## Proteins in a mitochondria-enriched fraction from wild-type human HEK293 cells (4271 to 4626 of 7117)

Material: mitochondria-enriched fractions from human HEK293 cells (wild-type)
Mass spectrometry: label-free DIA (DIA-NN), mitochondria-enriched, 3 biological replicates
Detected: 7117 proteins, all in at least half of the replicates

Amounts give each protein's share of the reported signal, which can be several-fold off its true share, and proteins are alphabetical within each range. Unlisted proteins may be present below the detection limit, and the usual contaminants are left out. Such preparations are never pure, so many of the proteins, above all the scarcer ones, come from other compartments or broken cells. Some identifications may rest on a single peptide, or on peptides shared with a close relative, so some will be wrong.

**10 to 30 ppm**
gene,accession,name,usual_location
AAMDC,Q9H7C9,Mth938 domain-containing protein,cytoplasm
AATF,Q9NY61,Protein AATF,nucleus and nucleolus
ABCA5,Q8WWZ7,Cholesterol transporter ABCA5,Golgi and lysosome
ABCC10,Q5T3U5,ATP-binding cassette sub-family C member 10,cell membrane and basolateral cell membrane
ABHD17B,Q5VST6,Alpha/beta hydrolase domain-containing protein 17B,cell membrane and recycling endosome membrane
ACADL,P28330,"Long-chain specific acyl-CoA dehydrogenase, mitochondrial",mitochondrion
ACOT13,Q9NPJ3,Acyl-coenzyme A thioesterase 13,cytoplasm and cytosol
ACSM3,Q53FZ2,"Acyl-coenzyme A synthetase ACSM3, mitochondrial",mitochondrion
ACTR10,Q9NZ32,Actin-related protein 10,cytoplasm and cytoskeleton
ADAM23,O75077,Disintegrin and metalloproteinase domain-containing protein 23,cell membrane and secreted
AGL,P35573,Glycogen debranching enzyme,cytoplasm
ALDOC,P09972,Fructose-bisphosphate aldolase C,
AMZ2,Q86W34,Archaemetzincin-2,
ANKRD27,Q96NW4,Ankyrin repeat domain-containing protein 27,early endosome and late endosome
AP2S1,P53680,AP-2 complex subunit sigma,cell membrane and membrane
AP5Z1,O43299,AP-5 complex subunit zeta-1,cytoplasm and nucleus
APLF,Q8IW19,Aprataxin and PNK-like factor,nucleus and chromosome
ARB2A,Q8WUF8,Cotranscriptional regulator ARB2A,nucleus and cytoplasm
ARHGAP22,Q7Z5H3,Rho GTPase-activating protein 22,cytoplasm and nucleus
ARHGEF40,Q8TER5,Rho guanine nucleotide exchange factor 40,cytoplasm
ARID1B,Q8NFD5,AT-rich interactive domain-containing protein 1B,nucleus
ARID3A,Q99856,AT-rich interactive domain-containing protein 3A,nucleus and cytoplasm
AS3MT,Q9HBK9,Arsenite methyltransferase,cytoplasm and cytosol
ASIC1,P78348,Acid-sensing ion channel 1,cell membrane and postsynaptic cell membrane
ASRGL1,Q7L266,Isoaspartyl peptidase/L-asparaginase,cytoplasm
ATG3,Q9NT62,Ubiquitin-like-conjugating enzyme ATG3,cytoplasm
ATXN10,Q9UBB4,Ataxin-10,cytoplasm and perinuclear region
ATXN7L3B,Q96GX2,Ataxin-7-like protein 3B,cytoplasm
B3GNT8,Q7Z7M8,"UDP-GlcNAc:betaGal beta-1,3-N-acetylglucosaminyltransferase 8",Golgi
BBS7,Q8IWZ6,BBSome complex member BBS7,cell projection and cilium membrane
BMF,Q96LC9,Bcl-2-modifying factor,
BOD1L1,Q8NFC6,Biorientation of chromosomes in cell division protein 1-like 1,chromosome
BOLA1,Q9Y3E2,BolA-like protein 1,mitochondrion
C1orf174,Q8IYL3,UPF0688 protein C1orf174,nucleus
C1orf226,A1L170,Uncharacterized protein C1orf226,
C1orf43,Q9BWL3,Protein C1orf43,membrane and Golgi
C4A,P0C0L4,Complement C4-A,secreted and synapse
CAMSAP1,Q5T5Y3,Calmodulin-regulated spectrin-associated protein 1,cytoplasm and cytoskeleton
CARMIL1,Q5VZK9,F-actin-uncapping protein LRRC16A,cytoplasm and cytoskeleton
CBX8,Q9HC52,Chromobox protein homolog 8,nucleus
CCDC43,Q96MW1,Coiled-coil domain-containing protein 43,
CCN1,O00622,CCN family member 1,secreted
CCNYL1,Q8N7R7,Cyclin-Y-like protein 1,cell membrane
CCPG1,Q9ULG6,Cell cycle progression protein 1,cytoplasmic granule membrane
CD46,P15529,Membrane cofactor protein,cytoplasmic vesicle and secretory vesicle
CD9,P21926,CD9 antigen,cell membrane and membrane
CDC16,Q13042,Cell division cycle protein 16 homolog,cytoplasm and cytoskeleton
CDK16,Q00536,Cyclin-dependent kinase 16,cytoplasm and cytoplasmic vesicle
CDK5,Q00535,Cyclin-dependent kinase 5,cytoplasm and nucleus
CENPS,Q8N2Z9,Centromere protein S,nucleus and chromosome
CEP120,Q8N960,Centrosomal protein of 120 kDa,cytoplasm and cytoskeleton
CEP290,O15078,Centrosomal protein of 290 kDa,cytoplasm and cytoskeleton
CEP57L1,Q8IYX8,Centrosomal protein CEP57L1,cytoplasm and cytoskeleton
CGRRF1,Q99675,Cell growth regulator with RING finger domain protein 1,nucleus and endoplasmic reticulum
CHCHD4,Q8N4Q1,Mitochondrial intermembrane space import and assembly protein 40,mitochondrion
CHD2,O14647,Chromodomain-helicase-DNA-binding protein 2,nucleus
CHD7,Q9P2D1,Chromodomain-helicase-DNA-binding protein 7,nucleus and nucleolus
CHTF18,Q8WVB6,Chromosome transmission fidelity protein 18 homolog,nucleus
CIBAR1,A1XBS5,CBY1-interacting BAR domain-containing protein 1,cytoplasm and cytoskeleton
CLASP2,O75122,CLIP-associating protein 2,cytoplasm and cytoskeleton
CLDND1,Q9NY35,Claudin domain-containing protein 1,cell junction and tight junction
CLUH,O75153,Clustered mitochondria protein homolog,cytoplasm and cytoplasmic granule
CMBL,Q96DG6,Carboxymethylenebutenolidase homolog,cytoplasm and cytosol
CMPK1,P30085,UMP-CMP kinase,nucleus and cytoplasm
CNOT3,O75175,CCR4-NOT transcription complex subunit 3,cytoplasm and nucleus
CNTROB,Q8N137,Centrobin,cytoplasm and cytoskeleton
COQ10B,Q9H8M1,"Coenzyme Q-binding protein COQ10 homolog B, mitochondrial",mitochondrion
COX20,Q5RI15,"Cytochrome c oxidase assembly protein COX20, mitochondrial",mitochondrion
COX6A1,P12074,"Cytochrome c oxidase subunit 6A1, mitochondrial",mitochondrion
CPM,P14384,Carboxypeptidase M,cell membrane
CPNE2,Q96FN4,Copine-2,cytoplasm and nucleus
CRABP2,P29373,Cellular retinoic acid-binding protein 2,cytoplasm and endoplasmic reticulum
CSRP1,P21291,Cysteine and glycine-rich protein 1,nucleus
CTDSPL,O15194,CTD small phosphatase-like protein,nucleus
CTSH,P09668,Pro-cathepsin H,lysosome
CTTNBP2NL,Q9P2B4,CTTNBP2 N-terminal-like protein,cell projection and lamellipodium
CXorf38,Q8TB03,Uncharacterized protein CXorf38,
CYB561A3,Q8NBI2,Lysosomal membrane ascorbate-dependent ferrireductase CYB561A3,late endosome membrane and lysosome
CYP2R1,Q6VVX0,Vitamin D 25-hydroxylase,endoplasmic reticulum and microsome membrane
DCAF8,Q5TAQ9,DDB1- and CUL4-associated factor 8,nucleus and cytoplasm
DCK,P27707,Deoxycytidine kinase,nucleus
DCTD,P32321,Deoxycytidylate deaminase,
DCUN1D3,Q8IWE4,DCN1-like protein 3,cell membrane and cytoplasm
DGKE,P52429,Diacylglycerol kinase epsilon,membrane and cytoplasm
DHX33,Q9H6R0,ATP-dependent RNA helicase DHX33,nucleus and nucleolus
DHX36,Q9H2U1,ATP-dependent DNA/RNA helicase DHX36,nucleus and cytoplasm
DIRAS1,O95057,GTP-binding protein Di-Ras1,cell membrane
DNAJC18,Q9H819,DnaJ homolog subfamily C member 18,endoplasmic reticulum
DNMT3B,Q9UBC3,DNA (cytosine-5)-methyltransferase 3B,nucleus
DYNC2H1,Q8NCM8,Cytoplasmic dynein 2 heavy chain 1,cytoplasm and cytoskeleton
EFHD2,Q96C19,EF-hand domain-containing protein D2,membrane raft
EHBP1L1,Q8N3D4,EH domain-binding protein 1-like protein 1,endosome
EMC9,Q9Y3B6,ER membrane protein complex subunit 9,endoplasmic reticulum
EMX1,Q04741,Homeobox protein EMX1,nucleus and cytoplasm
FAH,P16930,Fumarylacetoacetase,
FAM120C,Q9NX05,Constitutive coactivator of PPAR-gamma-like protein 2,
FAM185A,Q8N0U4,Protein FAM185A,
FAM234B,A2RU67,Protein FAM234B,membrane and Golgi
FAM76B,Q5HYJ3,Protein FAM76B,nucleus
FARS2,O95363,"Phenylalanine--tRNA ligase, mitochondrial",mitochondrion
FMNL2,Q96PY5,Formin-like protein 2,cytoplasm
FMO4,P31512,Dimethylaniline monooxygenase [N-oxide-forming] 4,microsome membrane and endoplasmic reticulum
FNBP1,Q96RU3,Formin-binding protein 1,cytoplasm and cytoskeleton
FNDC10,F2Z333,Fibronectin type III domain-containing protein 10,membrane
FOXK2,Q01167,Forkhead box protein K2,nucleus and cytoplasm
FYTTD1,Q96QD9,UAP56-interacting factor,nucleus and nucleoplasm
FZD3,Q9NPG1,Frizzled-3,membrane and cell membrane
GALNT16,Q8N428,Polypeptide N-acetylgalactosaminyltransferase 16,Golgi
GALNT4,Q8N4A0,Polypeptide N-acetylgalactosaminyltransferase 4,Golgi
GAS6,Q14393,Growth arrest-specific protein 6,secreted
GET4,Q7L5D6,Golgi to ER traffic protein 4 homolog,cytoplasm and cytosol
GFPT1,Q06210,Glutamine--fructose-6-phosphate aminotransferase [isomerizing] 1,
GGCT,O75223,Gamma-glutamylcyclotransferase,
GLB1,P16278,Beta-galactosidase,lysosome and cytoplasm
GNL1,P36915,Guanine nucleotide-binding protein-like 1,
GORAB,Q5T7V8,RAB6-interacting golgin,cytoplasm and Golgi
GPRC5B,Q9NZH0,G-protein coupled receptor family C group 5 member B,cell membrane and cytoplasmic vesicle membrane
GRK2,P25098,Beta-adrenergic receptor kinase 1,cytoplasm and cell membrane
GSDME,O60443,Gasdermin-E,cell membrane and cytoplasm
GSS,P48637,Glutathione synthetase,
GUCY1B1,Q02153,Guanylate cyclase soluble subunit beta-1,cytoplasm
GXYLT1,Q4G148,Glucoside xylosyltransferase 1,membrane
HAUS4,Q9H6D7,HAUS augmin-like complex subunit 4,cytoplasm and cytoskeleton
HAUS5,O94927,HAUS augmin-like complex subunit 5,cytoplasm and cytoskeleton
HDDC2,Q7Z4H3,5'-deoxynucleotidase HDDC2,
HELZ,P42694,Probable helicase with zinc finger domain,nucleus
HLA-DPB1,P04440,"HLA class II histocompatibility antigen, DP beta 1 chain",cell membrane and endoplasmic reticulum
HPS6,Q86YV9,BLOC-2 complex member HPS6,microsome membrane and cytoplasm
ICAM1,P05362,Intercellular adhesion molecule 1,membrane
IDI1,Q13907,Isopentenyl-diphosphate Delta-isomerase 1,peroxisome
IGDCC4,Q8TDY8,Immunoglobulin superfamily DCC subclass member 4,cell membrane
IMP4,Q96G21,U3 small nucleolar ribonucleoprotein protein IMP4,nucleus and nucleolus
INF2,Q27J81,Inverted formin-2,cytoplasm and perinuclear region
INTS1,Q8N201,Integrator complex subunit 1,nucleus
INTS10,Q9NVR2,Integrator complex subunit 10,nucleus
INTS7,Q9NVH2,Integrator complex subunit 7,nucleus and chromosome
INTS9,Q9NV88,Integrator complex subunit 9,nucleus and cytoplasm
IPO8,O15397,Importin-8,cytoplasm and nucleus
IRAK1,P51617,Interleukin-1 receptor-associated kinase 1,cytoplasm and nucleus
ISCU,Q9H1K1,Iron-sulfur cluster assembly enzyme ISCU,mitochondrion and cytoplasm
ISG20L2,Q9H9L3,Interferon-stimulated 20 kDa exonuclease-like 2,nucleus and nucleolus
ISL2,Q96A47,Insulin gene enhancer protein ISL-2,nucleus
ITPRIPL2,Q3MIP1,"Inositol 1,4,5-trisphosphate receptor-interacting protein-like 2",membrane
ITSN2,Q9NZM3,Intersectin-2,cytoplasm
KDM1B,Q8NB78,Lysine-specific histone demethylase 2,nucleus and chromosome
KEAP1,Q14145,Kelch-like ECH-associated protein 1,cytoplasm and nucleus
KIF20A,O95235,Kinesin-like protein KIF20A,Golgi and cytoplasm
KLC3,Q6P597,Kinesin light chain 3,cytoplasm and cytoskeleton
KLC4,Q9NSK0,Kinesin light chain 4,cytoplasm and cytoskeleton
KLF16,Q9BXK1,Krueppel-like factor 16,nucleus
L3MBTL2,Q969R5,Lethal(3)malignant brain tumor-like protein 2,nucleus
LENG9,Q96B70,Leukocyte receptor cluster member 9,
LIMCH1,Q9UPQ0,LIM and calponin homology domains-containing protein 1,cytoplasm and cytoskeleton
LOXL4,Q96JB6,Lysyl oxidase homolog 4,secreted and extracellular space
LRFN3,Q9BTN0,Leucine-rich repeat and fibronectin type-III domain-containing protein 3,cell membrane and cell projection
LRP5,O75197,Low-density lipoprotein receptor-related protein 5,membrane and endoplasmic reticulum
LRP8,Q14114,Low-density lipoprotein receptor-related protein 8,cell membrane and secreted
LRRFIP2,Q9Y608,Leucine-rich repeat flightless-interacting protein 2,
LRSAM1,Q6UWE0,E3 ubiquitin-protein ligase LRSAM1,cytoplasm
LTN1,O94822,E3 ubiquitin-protein ligase listerin,cytoplasm and cytosol
LTV1,Q96GA3,Protein LTV1 homolog,cytoplasm
LYRM4,Q9HD34,LYR motif-containing protein 4,mitochondrion and nucleus
MAGED1,Q9Y5V3,Melanoma-associated antigen D1,cytoplasm and cell membrane
MAP2,P11137,Microtubule-associated protein 2,cytoplasm and cytoskeleton
MAP3K11,Q16584,Mitogen-activated protein kinase kinase kinase 11,cytoplasm and cytoskeleton
MDM1,Q8TC05,Nuclear protein MDM1,nucleus and cytoplasm
MDP1,Q86V88,Magnesium-dependent phosphatase 1,
MED1,Q15648,Mediator of RNA polymerase II transcription subunit 1,nucleus
MED27,Q6P2C8,Mediator of RNA polymerase II transcription subunit 27,nucleus
MEGF9,Q9H1U4,Multiple epidermal growth factor-like domains protein 9,membrane
METAP2,P50579,Methionine aminopeptidase 2,cytoplasm
MFSD8,Q8NHS3,Major facilitator superfamily domain-containing protein 8,endosome membrane and lysosome
MICU3,Q86XE3,"Calcium uptake protein 3, mitochondrial",mitochondrion
MMGT1,Q8N4V1,ER membrane protein complex subunit 5,endoplasmic reticulum and Golgi
MORF4L2,Q15014,Mortality factor 4-like protein 2,nucleus
MPV17L2,Q567V2,Mpv17-like protein 2,membrane and mitochondrion
MRPS16,Q9Y3D3,Small ribosomal subunit protein bS16m,mitochondrion
MTCL2,O94964,Microtubule cross-linking factor 2,cytoplasm and cytoskeleton
NAA25,Q14CX7,"N-alpha-acetyltransferase 25, NatB auxiliary subunit",cytoplasm
NAP1L4,Q99733,Nucleosome assembly protein 1-like 4,nucleus and cytoplasm
NAXD,Q8IW45,ATP-dependent (S)-NAD(P)H-hydrate dehydratase,mitochondrion
NBR1,Q14596,Next to BRCA1 gene 1 protein,cytoplasm and cytoplasmic vesicle
NDUFC1,O43677,"NADH dehydrogenase [ubiquinone] 1 subunit C1, mitochondrial",mitochondrion
NEDD1,Q8NHV4,Protein NEDD1,cytoplasm and cytoskeleton
NEU3,Q9UQ49,Sialidase-3,cell membrane and membrane
NFIB,O00712,Nuclear factor 1 B-type,nucleus
NFKBIL1,Q9UBC1,NF-kappa-B inhibitor-like protein 1,nucleus
NGLY1,Q96IV0,Peptide-N(4)-(N-acetyl-beta-glucosaminyl)asparagine amidase,cytoplasm
NGRN,Q9NPE2,Neugrin,nucleus and secreted
NHLRC2,Q8NBF2,NHL repeat-containing protein 2,cytoplasm and cytosol
NIBAN1,Q9BZQ8,Protein Niban 1,cytoplasm and membrane
NIF3L1,Q9GZT8,NIF3-like protein 1,cytoplasm and nucleus
NIN,Q8N4C6,Ninein,cytoplasm and cytoskeleton
NKIRAS2,Q9NYR9,NF-kappa-B inhibitor-interacting Ras-like protein 2,cytoplasm
NOL12,Q9UGY1,Nucleolar protein 12,nucleus and nucleolus
NOL4,O94818,Nucleolar protein 4,nucleus and nucleolus
NOL9,Q5SY16,Polynucleotide 5'-hydroxyl-kinase NOL9,nucleus and nucleolus
NOM1,Q5C9Z4,Nucleolar MIF4G domain-containing protein 1,nucleus and nucleolus
NOP9,Q86U38,Nucleolar protein 9,
NT5C2,P49902,Cytosolic purine 5'-nucleotidase,cytoplasm and cytosol
NTMT1,Q9BV86,N-terminal Xaa-Pro-Lys N-methyltransferase 1,nucleus
NUDT16,Q96DE0,U8 snoRNA-decapping enzyme,nucleus and nucleoplasm
NUDT21,O43809,Cleavage and polyadenylation specificity factor subunit 5,nucleus and cytoplasm
NUMB,P49757,Protein numb homolog,cell membrane and endosome membrane
OGDHL,Q9ULD0,"2-oxoglutarate dehydrogenase-like, mitochondrial",mitochondrion
ORC5,O43913,Origin recognition complex subunit 5,nucleus and chromosome
OTUD4,Q01804,OTU domain-containing protein 4,cytoplasm and nucleus
OXSM,Q9NWU1,"3-oxoacyl-[acyl-carrier-protein] synthase, mitochondrial",mitochondrion
PATL1,Q86TB9,Protein PAT1 homolog 1,cytoplasm and p-body
PBK,Q96KB5,Lymphokine-activated killer T-cell-originated protein kinase,
PCDHB11,Q9Y5F2,Protocadherin beta-11,cell membrane
PDE8A,O60658,"High affinity cAMP-specific and IBMX-insensitive 3',5'-cyclic phosphodiesterase 8A",
PDXK,O00764,Pyridoxal kinase,cytoplasm and cytosol
PECAM1,P16284,Platelet endothelial cell adhesion molecule,cell membrane and membrane raft
PGAP6,Q9HCN3,Post-GPI attachment to proteins factor 6,cell membrane and lysosome
PGM1,P36871,Phosphoglucomutase-1,cytoplasm
PHOX2A,O14813,Paired mesoderm homeobox protein 2A,nucleus
PIN1,Q13526,Peptidyl-prolyl cis-trans isomerase NIMA-interacting 1,nucleus and cytoplasm
PIP4P2,Q8N4L2,"Type 2 phosphatidylinositol 4,5-bisphosphate 4-phosphatase",late endosome membrane and lysosome
PLA2G4A,P47712,Cytosolic phospholipase A2,cytoplasm and Golgi
PLEKHA5,Q9HAU0,Pleckstrin homology domain-containing family A member 5,cytoplasm
PLEKHA8,Q96JA3,Pleckstrin homology domain-containing family A member 8,Golgi and membrane
PLPP1,O14494,Phospholipid phosphatase 1,cell membrane and apical cell membrane
PLXNA3,P51805,Plexin-A3,cell membrane
PM20D2,Q8IYS1,Xaa-Arg dipeptidase,
POLR1A,O95602,DNA-directed RNA polymerase I subunit RPA1,nucleus and nucleolus
POLR2I,P36954,DNA-directed RNA polymerase II subunit RPB9,nucleus and nucleolus
POLR3A,O14802,DNA-directed RNA polymerase III subunit RPC1,nucleus and cytoplasm
PPM1G,O15355,Protein phosphatase 1G,cytoplasm and membrane
PPP1R12C,Q9BZL4,Protein phosphatase 1 regulatory subunit 12C,cytoplasm and cytoskeleton
PRDM10,Q9NQV6,PR domain zinc finger protein 10,nucleus
PREP,P48147,Prolyl endopeptidase,cytoplasm
PRKAA2,P54646,5'-AMP-activated protein kinase catalytic subunit alpha-2,cytoplasm and nucleus
PRKD2,Q9BZL6,Serine/threonine-protein kinase D2,cytoplasm and cell membrane
PRPS2,P11908,Ribose-phosphate pyrophosphokinase 2,
PRRC2B,Q5JSZ5,Protein PRRC2B,
PTBP2,Q9UKA9,Polypyrimidine tract-binding protein 2,nucleus
PTPN13,Q12923,Tyrosine-protein phosphatase non-receptor type 13,cytoplasm and cytoskeleton
PUM3,Q15397,Pumilio homolog 3,nucleus and nucleolus
PURB,Q96QR8,Transcriptional regulator protein Pur-beta,nucleus
RAB39A,Q14964,Ras-related protein Rab-39A,cell membrane and cytoplasmic vesicle
RAD18,Q9NS91,E3 ubiquitin-protein ligase RAD18,nucleus and cytoplasm
RADX,Q6NSI4,RPA-related protein RADX,chromosome
RBBP6,Q7Z6E9,E3 ubiquitin-protein ligase RBBP6,nucleus and nucleolus
RBM33,Q96EV2,RNA-binding protein 33,nucleus and cytoplasm
RBM7,Q9Y580,RNA-binding protein 7,nucleus and nucleoplasm
RBPJ,Q06330,Recombining binding protein suppressor of hairless,nucleus and cytoplasm
RECK,O95980,Reversion-inducing cysteine-rich protein with Kazal motifs,cell membrane
REPS1,Q96D71,RalBP1-associated Eps domain-containing protein 1,membrane and clathrin-coated pit
RETREG2,Q8NC44,Reticulophagy regulator 2,endoplasmic reticulum
RFNG,Q9Y644,"Beta-1,3-N-acetylglucosaminyltransferase radical fringe",Golgi
RNF149,Q8NC42,E3 ubiquitin-protein ligase RNF149,membrane
RNF185,Q96GF1,E3 ubiquitin-protein ligase RNF185,mitochondrion and endoplasmic reticulum
RNMT,O43148,mRNA cap guanine-N(7) methyltransferase,nucleus
RPAP1,Q9BWH6,RNA polymerase II-associated protein 1,nucleus
RPS26,P62854,Small ribosomal subunit protein eS26,cytoplasm and cytosol
RRP7A,Q9Y3A4,Ribosomal RNA-processing protein 7 homolog A,nucleus and nucleolus
RSU1,Q15404,Ras suppressor protein 1,
RTCA,O00442,RNA 3'-terminal phosphate cyclase,nucleus and nucleoplasm
RTF1,Q92541,RNA polymerase-associated protein RTF1 homolog,nucleus and nucleoplasm
RXRB,P28702,Retinoic acid receptor RXR-beta,nucleus and cytoplasm
SAP30BP,Q9UHR5,SAP30-binding protein,nucleus
SASS6,Q6UVJ0,Spindle assembly abnormal protein 6 homolog,cytoplasm and cytoskeleton
SCAF4,O95104,SR-related and CTD-associated factor 4,nucleus
SCYL3,Q8IZE3,Protein-associating with the carboxyl-terminal domain of ezrin,cytoplasm and Golgi
SELENBP1,Q13228,Methanethiol oxidase,nucleus and cytoplasm
SEMA3C,Q99985,Semaphorin-3C,secreted
SETMAR,Q53H47,Histone-lysine N-methyltransferase SETMAR,nucleus and chromosome
SFN,P31947,14-3-3 protein sigma,cytoplasm and nucleus
SFSWAP,Q12872,"Splicing factor, suppressor of white-apricot homolog",nucleus
SH3PXD2B,A1X283,SH3 and PX domain-containing protein 2B,cytoplasm and cell projection
SHC1,P29353,SHC-transforming protein 1,cytoplasm and cell junction
SIRT2,Q8IXJ6,NAD-dependent protein deacetylase sirtuin-2,nucleus and cytoplasm
SLC33A1,O00400,Acetyl-coenzyme A transporter 1,endoplasmic reticulum
SLC35B3,Q9H1N7,Adenosine 3'-phospho 5'-phosphosulfate transporter 2,Golgi
SLC35C2,Q9NQQ7,Solute carrier family 35 member C2,Golgi and endoplasmic reticulum
SLC38A3,Q99624,Sodium-coupled neutral amino acid transporter 3,cell membrane and basolateral cell membrane
SLCO4A1,Q96BD0,Solute carrier organic anion transporter family member 4A1,cell membrane
SMAD4,Q13485,Mothers against decapentaplegic homolog 4,cytoplasm and nucleus
SMAP1,Q8IYB5,Stromal membrane-associated protein 1,cell membrane
SMC5,Q8IY18,Structural maintenance of chromosomes protein 5,nucleus and chromosome
SMPD1,P17405,Sphingomyelin phosphodiesterase,lysosome and lipid droplet
SNRPG,P62308,Small nuclear ribonucleoprotein G,cytoplasm and cytosol
SNX11,Q9Y5W9,Sorting nexin-11,cell membrane and endosome
SNX15,Q9NRS6,Sorting nexin-15,cytoplasm and membrane
SORBS3,O60504,Vinexin,cell junction and cytoplasm
SPATS2L,Q9NUQ6,SPATS2-like protein,cytoplasm and nucleus
SQSTM1,Q13501,Sequestosome-1,cytoplasmic vesicle and autophagosome
SRGAP2,O75044,SLIT-ROBO Rho GTPase-activating protein 2,cell membrane and cell projection
SRSF12,Q8WXF0,Serine/arginine-rich splicing factor 12,nucleus
ST3GAL4,Q11206,"CMP-N-acetylneuraminate-beta-galactosamide-alpha-2,3-sialyltransferase 4",Golgi and secreted
STK16,O75716,Serine/threonine-protein kinase 16,cytoplasm and perinuclear region
STRAP,Q9Y3F4,Serine-threonine kinase receptor-associated protein,cytoplasm and nucleus
STS,P08842,Steryl-sulfatase,cytoplasmic vesicle and secretory vesicle
SUCO,Q9UBS9,SUN domain-containing ossification factor,rough endoplasmic reticulum membrane
SUDS3,Q9H7L9,Sin3 histone deacetylase corepressor complex component SDS3,nucleus
SYP,P08247,Synaptophysin,cytoplasmic vesicle and secretory vesicle
SYT1,P21579,Synaptotagmin-1,cytoplasmic vesicle and secretory vesicle membrane
TAF10,Q12962,Transcription initiation factor TFIID subunit 10,nucleus
TBC1D10B,Q4KMP7,TBC1 domain family member 10B,cytoplasm and cell membrane
TBC1D13,Q9NVG8,TBC1 domain family member 13,membrane and cytoplasm
TDRD3,Q9H7E2,Tudor domain-containing protein 3,cytoplasm and nucleus
TFAP2C,Q92754,Transcription factor AP-2 gamma,nucleus
TFAP4,Q01664,Transcription factor AP-4,nucleus
THADA,Q6YHU6,tRNA (32-2'-O)-methyltransferase regulator THADA,
THEM4,Q5T1C6,Acyl-coenzyme A thioesterase THEM4,cell membrane and cell projection
TK1,P04183,"Thymidine kinase, cytosolic",cytoplasm
TMCC1,O94876,Transmembrane and coiled-coil domains protein 1,endoplasmic reticulum
TMEM260,Q9NX78,Protein O-mannosyl-transferase TMEM260,endoplasmic reticulum and membrane
TMEM263,Q8WUH6,Transmembrane protein 263,membrane
TMEM51,Q9NW97,Transmembrane protein 51,membrane
TMEM87A,Q8NBN3,Transmembrane protein 87A,cell membrane and Golgi
TNKS1BP1,Q9C0C2,182 kDa tankyrase-1-binding protein,nucleus and cytoplasm
TNS3,Q68CZ2,Tensin-3,cell junction and focal adhesion
TP53BP2,Q13625,Apoptosis-stimulating of p53 protein 2,cytoplasm and perinuclear region
TPGS1,Q6ZTW0,Tubulin polyglutamylase complex subunit 1,cytoplasm and cytoskeleton
TPST1,O60507,Protein-tyrosine sulfotransferase 1,Golgi
TRAF7,Q6Q0C0,E3 ubiquitin-protein ligase TRAF7,cytoplasmic vesicle and cytoplasm
TRIM56,Q9BRZ2,E3 ubiquitin-protein ligase TRIM56,cytoplasm
TRIP6,Q15654,Thyroid receptor-interacting protein 6,cytoplasm and cytoskeleton
TRMT1,Q9NXH9,tRNA (guanine(26)-N(2))-dimethyltransferase,mitochondrion and nucleus
TRMT112,Q9UI30,Multifunctional methyltransferase subunit TRM112-like protein,nucleus and nucleoplasm
TSPAN9,O75954,Tetraspanin-9,membrane
TTC1,Q99614,Tetratricopeptide repeat protein 1,
TUBB2B,Q9BVA1,Tubulin beta-2B chain,cytoplasm and cytoskeleton
TUBB4A,P04350,Tubulin beta-4A chain,cytoplasm and cytoskeleton
TUBGCP3,Q96CW5,Gamma-tubulin complex component 3,cytoplasm and cytoskeleton
TUBGCP4,Q9UGJ1,Gamma-tubulin complex component 4,cytoplasm and cytoskeleton
TXNDC12,O95881,Thioredoxin domain-containing protein 12,endoplasmic reticulum
UAP1L1,Q3KQV9,UDP-N-acetylhexosamine pyrophosphorylase-like protein 1,
UBE2A,P49459,Ubiquitin-conjugating enzyme E2 A,late endosome and lysosome
UBE2R2,Q712K3,Ubiquitin-conjugating enzyme E2 R2,
UBL5,Q9BZL1,Ubiquitin-like protein 5,cytoplasm and nucleus
UBP1,Q9NZI7,Upstream-binding protein 1,nucleus
UROD,P06132,Uroporphyrinogen decarboxylase,cytoplasm and cytosol
USF2,Q15853,Upstream stimulatory factor 2,nucleus
UST,Q9Y2C2,Uronyl 2-sulfotransferase,Golgi
UTY,O14607,Histone demethylase UTY,nucleus
VIPAS39,Q9H9C1,Spermatogenesis-defective protein 39 homolog,cytoplasm and cytoplasmic vesicle
WASHC1,A8K0Z3,WASH complex subunit 1,early endosome membrane and recycling endosome membrane
WDR13,Q9H1Z4,WD repeat-containing protein 13,nucleus
WDR20,Q8TBZ3,WD repeat-containing protein 20,cytoplasm and nucleus
WDR24,Q96S15,GATOR2 complex protein WDR24,lysosome
WDR48,Q8TAF3,WD repeat-containing protein 48,nucleus and cytoplasm
WWP1,Q9H0M0,NEDD4-like E3 ubiquitin-protein ligase WWP1,cytoplasm and cell membrane
ZBTB17,Q13105,Zinc finger and BTB domain-containing protein 17,nucleus
ZC3HC1,Q86WB0,Zinc finger C3HC-type protein 1,nucleus
ZCCHC4,Q9H5U6,rRNA N(6)-adenosine-methyltransferase ZCCHC4,nucleus and nucleolus
ZFAND6,Q6FIF0,AN1-type zinc finger protein 6,cytoplasm
ZFYVE26,Q68DK2,Zinc finger FYVE domain-containing protein 26,cytoplasm and cytoskeleton
ZFYVE9,O95405,Zinc finger FYVE domain-containing protein 9,cytoplasm and early endosome membrane
ZMYM4,Q5VZL5,Zinc finger MYM-type protein 4,
ZNF280C,Q8ND82,Zinc finger protein 280C,nucleus
ZNF536,O15090,Zinc finger protein 536,nucleus
ZNF771,Q7L3S4,Zinc finger protein 771,nucleus
ZNF865,P0CJ78,Zinc finger protein 865,nucleus